== NUP205 – Nucleoporin 205 in Sus scrofa ==

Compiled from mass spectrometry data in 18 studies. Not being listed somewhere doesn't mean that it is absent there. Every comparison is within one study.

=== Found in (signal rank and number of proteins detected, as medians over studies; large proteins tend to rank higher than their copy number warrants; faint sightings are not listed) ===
sperm | rank 360 of 1300 (1 study)
anterior pituitary cells | rank 1100 of 6400 (1 study)
oocytes | rank 600 of 1700 (1 study)
pancreatic ductal organoids | rank 1300 of 8300 (1 study)
endometrium | rank 1200 of 5100 (1 study)
cecum | rank 1100 of 3500 (1 study)
granulosa cells | rank 1200 of 3700 (2 studies, 150 to 2300)
pancreas | rank 1700 of 6500 (2 studies, 440 to 2900)
ileum | rank 1300 of 3300 (1 study)
pituitary gland | rank 2400 of 6400 (1 study)
jejunum | rank 1700 of 3500 (1 study)
lung | rank 2300 of 6100 (1 study)
stomach fundus | rank 1600 of 2400 (1 study)
distal colon | rank 1900 of 3200 (1 study)
proximal colon | rank 2000 of 3500 (1 study)
stomach pylorus | rank 1900 of 3000 (1 study)
kidney | rank 2000 of 3300 (1 study)
lung lower lobe | rank 2000 of 3200 (1 study)
duodenum | rank 2100 of 3500 (1 study)
lung | rank 2500 of 4600 (1 study)
heart left ventricle | rank 2400 of 3500 (1 study)
liver | rank 3300 of 5600 (1 study)
cerebral cortex | rank 3100 of 4600 (1 study)